# Homo sapiens H0YHG0 – DnaJ homolog subfamily C member 14

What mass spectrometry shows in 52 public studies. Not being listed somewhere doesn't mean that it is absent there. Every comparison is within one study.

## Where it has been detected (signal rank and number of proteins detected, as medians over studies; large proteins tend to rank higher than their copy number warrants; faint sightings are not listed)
SEM cells	rank 730 of 8100 (1 study)
KCNR cells	rank 810 of 8700 (1 study)
MAST109 cells	rank 900 of 8700 (1 study)
PSN1 cells	rank 920 of 8900 (1 study)
Mast97 cells	rank 970 of 8700 (1 study)
Kasumi-1 cells	rank 700 of 4200 (1 study)
SK-N-BE(2) cells	rank 810 of 5600 (1 study)
proximal tubular epithelial cells	rank 880 of 6400 (1 study)
T-ALL cells	rank 950 of 7500 (1 study)
cancer cell lines	rank 950 of 7300 (1 study)
ARPE-19 cells	rank 1000 of 8300 (1 study)
IMR-90 cells	rank 980 of 7500 (1 study)
RC-K8 cells	rank 1000 of 7800 (1 study)
Ewing sarcoma cells	rank 990 of 7300 (1 study)
NCI-H929 cells	rank 1100 of 8500 (1 study)
SW1463 cells	rank 1100 of 8600 (1 study)
SK-N-BE(2) cells (Homo sapiens with Human alphaherpesvirus 3)	rank 910 of 5600 (1 study)
kidney tubular epithelial cells	rank 1200 of 9200 (1 study)
MEL202 R625G-DEG cells	rank 1100 of 7900 (1 study)
cultured cancer cells	rank 1200 of 8300 (1 study)
iPSC-derived astrocytes (Homo sapiens with JC polyomavirus)	rank 1100 of 7600 (1 study)
MDA-MB-468 cells	rank 930 of 5000 (2 studies, 900 to 960)
olfactory neuroepithelial cells	rank 750 of 2900 (1 study)
OVCAR-8 cells	rank 660 of 2300 (1 study)
A549-hACE2 cells	rank 1100 of 6700 (1 study)
K029A cells	rank 1200 of 6600 (1 study)
A549-hACE2 cells (Homo sapiens with Severe acute respiratory syndrome coronavirus 2)	rank 1200 of 6700 (1 study)
JJN-3 cells	rank 1400 of 8400 (1 study)
iPSC-derived cardiac cells	rank 1300 of 6800 (1 study)
GSC456 glioblastoma stem cells	rank 1300 of 7000 (1 study)
BT-20 cells	rank 1400 of 8100 (1 study)
liver sinusoidal endothelial cells	rank 1300 of 6800 (1 study)
uterine fluid	rank 830 of 2400 (1 study)
embryoid bodies	rank 1700 of 9500 (1 study)
LM2 cells	rank 1500 of 7400 (1 study)
monocyte-derived mature dendritic cells	rank 1100 of 3900 (1 study)
iPSC-derived microglia	rank 1400 of 6500 (1 study)
Hs 578T cells	rank 1400 of 5800 (1 study)
monocyte-derived mature dendritic cells (Homo sapiens with Human alphaherpesvirus 2)	rank 1200 of 3900 (1 study)
T2 cells	rank 1300 of 4700 (1 study)
monocyte-derived mature dendritic cells (Homo sapiens with Human alphaherpesvirus 1)	rank 1200 of 3900 (1 study)
OCI-Ly1 cells	rank 1900 of 7900 (1 study)
BPH1 cells	rank 840 of 1600 (1 study)
mature monocyte-derived dendritic cells	rank 1300 of 3800 (1 study)
OE33 cells	rank 1600 of 5500 (1 study)
mature monocyte-derived dendritic cells (Homo sapiens with human herpesvirus 2)	rank 1400 of 3800 (1 study)
mature monocyte-derived dendritic cells (Homo sapiens with human herpesvirus 1)	rank 1400 of 3800 (1 study)
foreskin fibroblasts	rank 2200 of 9000 (1 study)
bone marrow mesenchymal stromal cells	rank 1800 of 5800 (1 study)
pancreatic islets	rank 1700 of 4700 (1 study)
NCI-H1568 cells	rank 2200 of 7200 (1 study)
synovial fibroblasts	rank 2000 of 6000 (1 study)
T24 cells	rank 2000 of 5700 (1 study)
hepatic stellate cells	rank 2300 of 6400 (1 study)
renal proximal tubular epithelial cells	rank 2500 of 7500 (1 study)
renal proximal tubular epithelial cells (Homo sapiens with BK polyomavirus)	rank 2600 of 7500 (1 study)
coronary artery smooth muscle cells	rank 1800 of 3600 (2 studies, 1600 to 2100)
urothelial cells	rank 2800 of 7500 (1 study)
urothelial cells (Homo sapiens with BK polyomavirus)	rank 2900 of 7500 (1 study)
mitral valve	rank 2100 of 3000 (1 study)
AML cells	rank 3000 of 5700 (1 study)
hepatocytes	rank 2900 of 5100 (1 study)
white matter	rank 3500 of 6900 (1 study)
prefrontal cortex	rank 4300 of 8500 (1 study)

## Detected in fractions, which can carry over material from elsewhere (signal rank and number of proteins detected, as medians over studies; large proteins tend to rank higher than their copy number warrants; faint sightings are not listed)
kidney organoids, cellular fraction	rank 520 of 4100 (1 study)
kidney organoids, extracellular matrix	rank 970 of 3500 (1 study)

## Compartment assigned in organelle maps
nucleus	HEK293 cells

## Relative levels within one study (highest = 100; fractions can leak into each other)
haematopoietic and lymphoid cancer cell lines 100, bone cancer cell lines 49, pancreas cancer cell lines 47, upper aerodigestive tract cancer cell lines 43, down to thyroid cancer cells 19
Kupffer cells 100, liver sinusoidal endothelial cells 87, hepatic stellate cells 30, hepatocytes 23
embryonic stem cells 100, embryoid bodies 98, foreskin fibroblasts 57

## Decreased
EBV infection (2 days) vs uninfected, in primary B cells isolated from human peripheral blood and cultured: 1.3x (n=3)
EBV infection (4 days) vs uninfected, in primary B cells isolated from human peripheral blood and cultured: 1.4x (n=3)
EBV infection (7 days) vs uninfected, in primary B cells isolated from human peripheral blood and cultured: 1.3x (n=3)
EBV infection (14 days) vs uninfected, in primary B cells isolated from human peripheral blood and cultured: 1.4x (n=3)
EBV infection (28 days) vs uninfected, in primary B cells isolated from human peripheral blood and cultured: 1.5x (n=3)
day 1 vs day 0 of neuronal differentiation, in H9 human embryonic stem cells differentiating into induced neurons by NGN2 induction: 1.4x (n=2)
day 2 vs day 0 of neuronal differentiation, in H9 human embryonic stem cells differentiating into induced neurons by NGN2 induction: 1.4x (n=2)
day 21 of neuronal differentiation vs undifferentiated iPSCs, in human KOLF2.1J iPSCs differentiated into neurons in culture: 1.8x (n=5)
day 28 of neuronal differentiation vs undifferentiated iPSCs, in human KOLF2.1J iPSCs differentiated into neurons in culture: 1.8x (n=5)
hypoxia (1% O2, 24 h) vs normoxia (20% O2, 24 h), in primary proximal tubular epithelial cells cultured from human kidney: 1.5x (n=3)

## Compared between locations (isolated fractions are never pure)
foreskin fibroblasts vs H9 embryonic stem cells, in Homo sapiens: 1.7x lower (n=3)
foreskin fibroblasts vs HS980 embryonic stem cells, in Homo sapiens: 1.7x lower (n=3)
liver sinusoidal endothelial cells vs hepatocytes, in Homo sapiens: 3.7x higher (n=3)